# atp5f1e (ATP synthase F1 subunit epsilon), Danio rerio

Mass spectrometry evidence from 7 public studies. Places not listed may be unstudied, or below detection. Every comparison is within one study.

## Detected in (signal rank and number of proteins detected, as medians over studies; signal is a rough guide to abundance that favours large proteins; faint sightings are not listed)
• heart atrium | no. 96 of 830 (1 study)
• tectum and habenula | no. 220 of 720 (1 study)
• medulla oblongata | no. 240 of 580 (1 study)
• telencephalon | no. 280 of 700 (1 study)
• embryo | no. 1400 of 2700 (2 studies, 730 to 2000)
• liver | no. 2700 of 5200 (1 study)
• sperm | no. 2900 of 4700 (1 study)
• PAC2 cells | no. 3600 of 6400 (1 study)